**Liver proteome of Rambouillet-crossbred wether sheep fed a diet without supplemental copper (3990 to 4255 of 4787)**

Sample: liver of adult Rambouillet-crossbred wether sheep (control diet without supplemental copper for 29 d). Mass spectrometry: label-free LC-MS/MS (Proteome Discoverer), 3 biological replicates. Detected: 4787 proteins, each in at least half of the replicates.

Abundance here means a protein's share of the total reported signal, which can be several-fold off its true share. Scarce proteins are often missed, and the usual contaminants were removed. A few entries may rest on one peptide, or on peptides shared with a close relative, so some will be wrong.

MIF4G domain-containing protein (JEQ12_002440): 1.5 ppm; Carbonic anhydrase (CA5A): 1.5 ppm; Thymocyte nuclear protein 1 (THYN1): 1.5 ppm; WD repeat-containing protein 18 (JEQ12_016743): 1.5 ppm; RNA binding motif protein 26 (RBM26): 1.5 ppm; Complement C1q A chain (C1QA): 1.5 ppm; Anoctamin (ANO1): 1.5 ppm; 3-oxo-5alpha-steroid 4-dehydrogenase (NADP(+)) (JEQ12_006998): 1.5 ppm; Mitochondrial poly(A) polymerase (MTPAP): 1.5 ppm; Sushi domain-containing protein (JEQ12_004009): 1.5 ppm; U2 small nuclear RNA auxiliary factor 1 (W5PND9): 1.5 ppm; Glycine N-acyltransferase-like protein (JEQ12_010429): 1.5 ppm, seen in 2 of 3.
PDZ GRASP-type domain-containing protein (JEQ12_008201): 1.5 ppm, seen in 2 of 3; Complement C5 (LOC101121825): 1.5 ppm; Uncharacterized protein (JEQ12_002310): 1.5 ppm, seen in 2 of 3; Acetoacetyl-CoA synthetase (AACS): 1.5 ppm; Cleavage and polyadenylation specific factor 7 (CPSF7): 1.5 ppm; Mitochondrial ribosomal protein L32 (MRPL32): 1.5 ppm, seen in 2 of 3; Retinoic acid receptor RXR (JEQ12_013388): 1.5 ppm; COX assembly mitochondrial protein (W5PYP9): 1.5 ppm, seen in 2 of 3; Nucleoporin Nup37 (JEQ12_014728): 1.5 ppm; Spermatogenesis-associated protein 20 (JEQ12_002935): 1.5 ppm, seen in 2 of 3; Protein RCC2 (JEQ12_010186): 1.5 ppm; Histone deacetylase complex subunit SAP18 (JEQ12_002167): 1.5 ppm, seen in 2 of 3.
WAP, Kazal, immunoglobulin, Kunitz and NTR domain-containing protein 2 (JEQ12_002939): 1.5 ppm; Desmocollin 2 (DSC2): 1.4 ppm; PID domain-containing protein (JEQ12_009923): 1.4 ppm; C2 domain-containing protein (JEQ12_005002): 1.4 ppm; Conserved oligomeric Golgi complex subunit 5 (JEQ12_015483): 1.4 ppm; Adenosine deaminase RNA specific (ADAR): 1.4 ppm, seen in 2 of 3; Adipogenesis regulatory factor (JEQ12_013041): 1.4 ppm, seen in 2 of 3; phosphatidate phosphatase (JEQ12_011959): 1.4 ppm; histidine--tRNA ligase (JEQ12_016871): 1.4 ppm; Periplakin (PPL): 1.4 ppm, seen in 2 of 3; C-CAP/cofactor C-like domain-containing protein (JEQ12_010366): 1.4 ppm; Phospholipase A2 (JEQ12_003961): 1.4 ppm.
Epsin 2 (EPN2): 1.4 ppm; Uncharacterized protein (JEQ12_014048): 1.4 ppm; Prostaglandin F synthase (A0A172MLE3): 1.4 ppm; EGF-like domain-containing protein (JEQ12_011253): 1.4 ppm; 3'(2'), 5'-bisphosphate nucleotidase 2 (W5Q0W3): 1.4 ppm; Calponin-homology (CH) domain-containing protein (JEQ12_004355): 1.4 ppm; 39S ribosomal protein L50, mitochondrial (MRPL50): 1.4 ppm; non-specific serine/threonine protein kinase (STK4): 1.4 ppm; Cytochrome c oxidase assembly protein COX11, mitochondrial (LOC101118455): 1.4 ppm, seen in 2 of 3; Telomerase-binding protein EST1A (SMG6): 1.4 ppm; Steroid receptor RNA activator 1 (SRA1): 1.4 ppm; ABC transporter domain-containing protein (JEQ12_015939): 1.4 ppm.
Protein YIPF3 (JEQ12_010390): 1.4 ppm; Uncharacterized protein (JEQ12_009604): 1.4 ppm; Androgen dependent TFPI regulating protein (JEQ12_010784): 1.4 ppm; Exocyst complex component EXOC2/Sec5 N-terminal domain-containing protein (JEQ12_010854): 1.4 ppm, seen in 2 of 3; Guanine nucleotide exchange factor MSS4 (JEQ12_004039): 1.4 ppm, seen in 2 of 3; Uncharacterized protein (JEQ12_008308): 1.4 ppm; Casein kinase II subunit alpha (JEQ12_005026): 1.4 ppm, seen in 2 of 3; Lysine-specific demethylase (JEQ12_008961): 1.4 ppm; Caspase-1-like (LOC101117272): 1.4 ppm; Splicing factor 3B subunit 5 (JEQ12_018905): 1.4 ppm; Fibronectin type-III domain-containing protein (JEQ12_006846): 1.4 ppm; Protein pelota homolog (PELO): 1.4 ppm.
Costars family protein ABRACL (JEQ12_018888): 1.4 ppm; Cathepsin K (CTSK): 1.4 ppm; ubiquitinyl hydrolase 1 (JEQ12_019529): 1.4 ppm; C2H2-type domain-containing protein (JEQ12_006969): 1.4 ppm; ER membrane protein complex subunit 6 (EMC6): 1.4 ppm; NACHT, LRR and PYD domains-containing protein 5 (JEQ12_005753): 1.4 ppm; Apolipoprotein M (APOM): 1.4 ppm; Paladin (JEQ12_012948): 1.3 ppm, seen in 2 of 3; Prefoldin subunit 4 (W5Q0S4): 1.3 ppm, seen in 2 of 3; Retinoblastoma-like protein 1 (JEQ12_004616): 1.3 ppm; Transmembrane protein 62 (TMEM62): 1.3 ppm; RRM domain-containing protein (W5NPG3): 1.3 ppm.
Complement C1q C chain (W5PDQ9): 1.3 ppm; Hyaluronan-binding protein 2 (JEQ12_011672): 1.3 ppm; F-box protein 22 (FBXO22): 1.3 ppm; Uncharacterized protein (JEQ12_014959): 1.3 ppm; Trafficking protein particle complex subunit 6B (JEQ12_007945): 1.3 ppm; Holocytochrome c-type synthase (LOC101118248): 1.3 ppm; ornithine aminotransferase (JEQ12_011739): 1.3 ppm, seen in 2 of 3; PWP1 homolog, endonuclein (PWP1): 1.3 ppm; Vacuolar protein sorting-associated protein 13C (JEQ12_018201): 1.3 ppm; Ribosomal protein S24/S35 mitochondrial conserved domain-containing protein (JEQ12_014845): 1.3 ppm; Uncharacterized protein (JEQ12_005472): 1.3 ppm; GRB10 interacting GYF protein 2 (GIGYF2): 1.3 ppm.
N-acetylgalactosaminide beta-1,3-galactosyltransferase (JEQ12_015349): 1.3 ppm; Ig-like domain-containing protein (JEQ12_001077): 1.3 ppm; G protein-regulated inducer of neurite outgrowth C-terminal domain-containing protein (JEQ12_017289): 1.3 ppm, seen in 2 of 3; calcium/calmodulin-dependent protein kinase (JEQ12_012985): 1.3 ppm; TBC1 domain family member 15 (TBC1D15): 1.3 ppm; EMAP like 4 (EML4): 1.3 ppm; Arrestin beta 2 (ARRB2): 1.3 ppm; diphthine methyl ester synthase (JEQ12_000595): 1.3 ppm; Zinc finger protein-like 1 (JEQ12_011218): 1.3 ppm; F5/8 type C domain-containing protein (JEQ12_003656): 1.3 ppm; Chromobox 5 (CBX5): 1.3 ppm; B30.2/SPRY domain-containing protein (JEQ12_000216): 1.3 ppm.
Glycerol-3-phosphate dehydrogenase (JEQ12_009597): 1.3 ppm, seen in 2 of 3; N-acetyltransferase 8 (putative) (NAT8): 1.3 ppm; WD repeat domain 45B (WDR45B): 1.3 ppm; Ethanolaminephosphotransferase 1 (JEQ12_013718): 1.3 ppm; Vacuolar protein sorting-associated protein 26C (JEQ12_001949): 1.3 ppm; MARVEL domain-containing protein (JEQ12_008162): 1.3 ppm; Chromatin complexes subunit BAP18 (JEQ12_003121): 1.3 ppm; Intersectin 2 (ITSN2): 1.3 ppm; Wiskott-Aldrich syndrome protein family member (JEQ12_002144): 1.3 ppm; FAD-binding PCMH-type domain-containing protein (JEQ12_000014): 1.3 ppm, seen in 2 of 3; Poly [ADP-ribose] polymerase (JEQ12_001422): 1.3 ppm, seen in 2 of 3; Mitochondrial ribosomal protein S6 (W5PT31): 1.3 ppm.
PDZ domain-containing protein (JEQ12_019146): 1.3 ppm; Peroxisome assembly protein 12 (JEQ12_003329): 1.3 ppm; Mitochondrial import inner membrane translocase subunit (TIMM10B): 1.2 ppm, seen in 2 of 3; MIP18 family-like domain-containing protein (JEQ12_005054): 1.2 ppm; phenylalanine--tRNA ligase (JEQ12_010819): 1.2 ppm; Biogenesis of lysosome-related organelles complex 1 subunit 1 (BLOC1S1): 1.2 ppm; Sortilin-related receptor (JEQ12_006019): 1.2 ppm; Exostosin-2 (JEQ12_006481): 1.2 ppm; E3 ubiquitin-protein ligase ZNRF2 (JEQ12_015568): 1.2 ppm, seen in 2 of 3; EGF-like domain-containing protein (JEQ12_013945): 1.2 ppm; Claudin (JEQ12_001492): 1.2 ppm; alpha-1,2-Mannosidase (JEQ12_013354): 1.2 ppm.
Uncharacterized protein (JEQ12_019877): 1.2 ppm; Peptidyl-prolyl cis-trans isomerase (PPIH): 1.2 ppm; Stonin-2 (JEQ12_018525): 1.2 ppm; 5-aminolevulinate synthase (ALAS1): 1.2 ppm; ubiquitinyl hydrolase 1 (VCPIP1): 1.2 ppm; Bifunctional purine biosynthesis protein ATIC (ATIC): 1.2 ppm, seen in 2 of 3; Trafficking protein particle complex subunit 2-like protein (JEQ12_004900): 1.2 ppm; Nuclear pore complex protein Nup214 (JEQ12_013462): 1.2 ppm; Decapping nuclease (DXO): 1.2 ppm; Aryl hydrocarbon receptor (JEQ12_015383): 1.2 ppm; Carbohydrate sulfotransferase (JEQ12_008638): 1.2 ppm, seen in 2 of 3; Nuclear pore complex protein (JEQ12_014504): 1.2 ppm.
Transmembrane and coiled-coil domains protein 1 (JEQ12_008568): 1.2 ppm, seen in 2 of 3; Cytochrome P450 (LOC101112384): 1.2 ppm, seen in 2 of 3; Ubiquitin specific peptidase 8 (USP8): 1.2 ppm; Fibronectin type III domain containing 3B (FNDC3B): 1.2 ppm; R3H domain-containing protein (JEQ12_008942): 1.2 ppm; Insulin-like growth factor II (W5P082): 1.2 ppm, seen in 2 of 3; Secretory carrier-associated membrane protein (JEQ12_017775): 1.2 ppm, seen in 2 of 3; Transmembrane protein 208 (JEQ12_005068): 1.2 ppm; RBR-type E3 ubiquitin transferase (JEQ12_017859): 1.2 ppm; Epidermal growth factor receptor kinase substrate 8 (JEQ12_014905): 1.2 ppm, seen in 2 of 3; Solute carrier family 12 member 4 (JEQ12_005096): 1.2 ppm; MIT domain-containing protein (JEQ12_002095): 1.2 ppm, seen in 2 of 3.
TNF alpha induced protein 8 like 1 (TNFAIP8L1): 1.2 ppm; 26S proteasome non-ATPase regulatory subunit 4 (JEQ12_000832): 1.2 ppm, seen in 2 of 3; TATA-binding protein-associated factor 2N (JEQ12_003336): 1.2 ppm; Lys-63-specific deubiquitinase (JEQ12_020231): 1.2 ppm, seen in 2 of 3; Phosphoinositide phospholipase C (JEQ12_001673): 1.2 ppm; Ankyrin repeat domain 44 (ANKRD44): 1.2 ppm; Ubiquitin conjugating enzyme E2 J1 (UBE2J1): 1.2 ppm, seen in 2 of 3; E3 ubiquitin-protein ligase (JEQ12_007902): 1.2 ppm; C3H1-type domain-containing protein (JEQ12_012348): 1.1 ppm; Uncharacterized protein (JEQ12_019244): 1.1 ppm; AAA+ ATPase domain-containing protein (JEQ12_010373): 1.1 ppm; Amyloid beta A4 precursor protein-binding family B member 1-interacting protein (JEQ12_004135): 1.1 ppm.
non-specific serine/threonine protein kinase (JEQ12_001962): 1.1 ppm; Transient receptor potential cation channel subfamily V member 6 (TRPV6): 1.1 ppm; Syndecan (JEQ12_013677): 1.1 ppm; PH domain-containing protein (JEQ12_015119): 1.1 ppm; Serpin A3-1 (LOC101116892): 1.1 ppm; Myb related transcription factor, partner of profilin (W5PL26): 1.1 ppm; sphingolipid 4-desaturase (JEQ12_003588): 1.1 ppm; Serum amyloid A protein (LOC101120613): 1.1 ppm; RNA uridylyltransferase (TUT7): 1.1 ppm, seen in 2 of 3; GAS2-like protein 1 (JEQ12_007446): 1.1 ppm; RNA helicase (JEQ12_016802): 1.1 ppm; Pre-mRNA-processing factor 6 (PRPF6): 1.1 ppm.
Solute carrier family 25 member 46 (JEQ12_017146): 1.1 ppm; RETREG1-3/ARL6IP-like N-terminal reticulon-homology domain-containing protein (JEQ12_009864): 1.1 ppm; Mitochondrial ribosomal protein L14 (W5PF21): 1.1 ppm, seen in 2 of 3; AP complex mu/sigma subunit domain-containing protein (JEQ12_017739): 1.1 ppm; CN hydrolase domain-containing protein (JEQ12_018854): 1.1 ppm, seen in 2 of 3; RWD domain-containing protein 1 (JEQ12_018678): 1.1 ppm; Calcium-transporting ATPase (JEQ12_003180): 1.1 ppm; Ubiquitin carboxyl-terminal hydrolase (JEQ12_000820): 1.1 ppm; protein-tyrosine-phosphatase (PTPN12): 1.1 ppm; ILK associated serine/threonine phosphatase (ILKAP): 1.1 ppm; Solute carrier family 12 member 7 (JEQ12_007024): 1.1 ppm; GB1/RHD3-type G domain-containing protein (JEQ12_000531): 1.1 ppm, seen in 2 of 3.
SPG7 matrix AAA peptidase subunit, paraplegin (SPG7): 1.1 ppm; Striatin-interacting protein 1 (JEQ12_000651): 1.1 ppm; Olfactomedin-like domain-containing protein (JEQ12_000698): 1.1 ppm; Lipolysis stimulated lipoprotein receptor (LSR): 1.1 ppm; Protein YIF1 (JEQ12_005262): 1.1 ppm, seen in 2 of 3; IRF tryptophan pentad repeat domain-containing protein (JEQ12_005561): 1.1 ppm, seen in 2 of 3; Large ribosomal subunit protein bL20m (JEQ12_003825): 1.1 ppm; Ethanolamine kinase 2 (JEQ12_003485): 1.1 ppm; Solute carrier family 2, facilitated glucose transporter member 5 (JEQ12_003733): 1.1 ppm; PAS domain-containing protein (JEQ12_000064): 1.1 ppm; UDP-N-acetylglucosamine transferase subunit ALG14 (JEQ12_000569): 1.1 ppm; Activating signal cointegrator 1 complex subunit 2 (ASCC2): 1.1 ppm.
BolA family member 1 (W5QHP1): 1.1 ppm; Selenoprotein F/M domain-containing protein (JEQ12_007478): 1 ppm; Serpin family B member 9 (W5NVY5): 1 ppm, seen in 2 of 3; Ubiquitin carboxyl-terminal hydrolase (USP11): 1 ppm; Tubulin polymerization-promoting protein (JEQ12_007028): 1 ppm; Synapse-associated protein 1 (JEQ12_019712): 1 ppm; Actin maturation protease (C14H19orf54): 1 ppm, seen in 2 of 3; Bromodomain-containing protein 4 (JEQ12_016155): 1 ppm; Ufm1-specific protease 2 (JEQ12_013156): 1 ppm, seen in 2 of 3; WD repeat-containing protein 89 (JEQ12_018367): 1 ppm; Fibrillin 1 (FBN1): 1 ppm, seen in 2 of 3; Zinc finger protein 638 (JEQ12_014085): 1 ppm.
39S ribosomal protein L30, mitochondrial (MRPL30): 1 ppm; Single-pass membrane and coiled-coil domain-containing protein 4 (JEQ12_010864): 1 ppm, seen in 2 of 3; Hook microtubule tethering protein 1 (HOOK1): 1 ppm; Peroxisomal membrane protein PMP34 (JEQ12_015168): 1 ppm, seen in 2 of 3; Retinoic acid receptor responder protein 2 (RARRES2): 1 ppm, seen in 2 of 3; Glypican-6 (JEQ12_002233): 1 ppm, seen in 2 of 3; Uncharacterized protein (JEQ12_006639): 1 ppm; Uncharacterized protein (JEQ12_004491): 1 ppm; Tetraspanin (JEQ12_012935): 1 ppm, seen in 2 of 3; Alkylglycerol monooxygenase (AGMO): 1 ppm; ribose-5-phosphate isomerase (RPIA): 1 ppm; Osteopetrosis-associated transmembrane protein 1 (JEQ12_018735): 1 ppm.
Oxysterol-binding protein (JEQ12_004442): 1 ppm; WD repeat-containing protein 91 (WDR91): 1 ppm; Nucleosome assembly protein 1-like 1 (JEQ12_014241): 1 ppm; Retinal rod rhodopsin-sensitive cGMP 3',5'-cyclic phosphodiesterase subunit delta (JEQ12_009946): 1 ppm, seen in 2 of 3; Dynactin subunit 6 (DCTN6): 1 ppm, seen in 2 of 3; RNA binding motif protein 10 (RBM10): 1 ppm; Ubiquitin carboxyl-terminal hydrolase (USP30): 0.99 ppm; TNF receptor associated protein 1 (TRAP1): 0.99 ppm, seen in 2 of 3; Mitochondrial ribosomal protein L13 (MRPL13): 0.99 ppm; Translation initiation factor IF-3, mitochondrial (JEQ12_002137): 0.99 ppm; Histone acetyltransferase type B catalytic subunit (JEQ12_009525): 0.98 ppm; E3 ubiquitin-protein ligase RNF (JEQ12_007483): 0.98 ppm.
GSK3B interacting protein (GSKIP): 0.98 ppm, seen in 2 of 3; Exocyst complex component 1 (EXOC1): 0.98 ppm; Mitochondrial ribosomal protein S24 (MRPS24): 0.97 ppm; Proteoglycan 4 (PRG4): 0.97 ppm; Ig-like domain-containing protein (JEQ12_007515): 0.97 ppm, seen in 2 of 3; Secretory carrier-associated membrane protein (SCAMP2): 0.97 ppm; E3 ubiquitin-protein ligase KCMF1 (JEQ12_000532): 0.97 ppm, seen in 2 of 3; Claudin (CLDN3): 0.96 ppm, seen in 2 of 3; F-actin-uncapping protein LRRC16A (JEQ12_010722): 0.96 ppm; Pre-mRNA-processing factor 40 homolog A (JEQ12_009603): 0.96 ppm, seen in 2 of 3; NADPH oxidase 2 (JEQ12_019856): 0.95 ppm; PARP10: 0.95 ppm.
Uncharacterized protein (JEQ12_018420): 0.95 ppm; Peptidyl-prolyl cis-trans isomerase (JEQ12_009747): 0.95 ppm; Cilia- and flagella-associated protein 70 (JEQ12_012974): 0.95 ppm; MAM domain containing glycosylphosphatidylinositol anchor 1 (MDGA1): 0.95 ppm, seen in 2 of 3; Nucleoporin NUP53 (JEQ12_009451): 0.94 ppm; Uncharacterized protein (JEQ12_010549): 0.94 ppm; non-specific serine/threonine protein kinase (JEQ12_008086): 0.94 ppm, seen in 2 of 3; Pirin (PIR): 0.94 ppm; C3H1-type domain-containing protein (JEQ12_015758): 0.94 ppm; LIM zinc-binding domain-containing protein (JEQ12_012556): 0.93 ppm; OTU deubiquitinase with linear linkage specificity (OTULIN): 0.93 ppm; Coronin (JEQ12_012295): 0.93 ppm, seen in 2 of 3.
SLIT-ROBO Rho GTPase-activating protein 2 (JEQ12_003516): 0.93 ppm; Ig-like domain-containing protein (JEQ12_008129): 0.93 ppm; Uncharacterized protein (JEQ12_019942): 0.93 ppm; Protein kinase domain-containing protein (JEQ12_002380): 0.93 ppm; Sushi domain-containing protein 2 (JEQ12_007534): 0.93 ppm, seen in 2 of 3; Spliceosome associated factor 3, U4/U6 recycling protein (SART3): 0.93 ppm; Pre-mRNA-splicing factor RBM22 (RBM22): 0.93 ppm; U4/U6.U5 tri-snRNP-associated protein 2 (USP39): 0.92 ppm; WW domain-containing oxidoreductase (JEQ12_004814): 0.91 ppm; Global transcription activator SNF2L1 (JEQ12_020427): 0.91 ppm; Beta-catenin-interacting ICAT domain-containing protein (JEQ12_003723): 0.91 ppm; Transmembrane 6 superfamily member 2 (TM6SF2): 0.91 ppm.
Metallo-beta-lactamase domain-containing protein (JEQ12_017092): 0.91 ppm, seen in 2 of 3; Transcription factor 7 (JEQ12_016796): 0.91 ppm, seen in 2 of 3.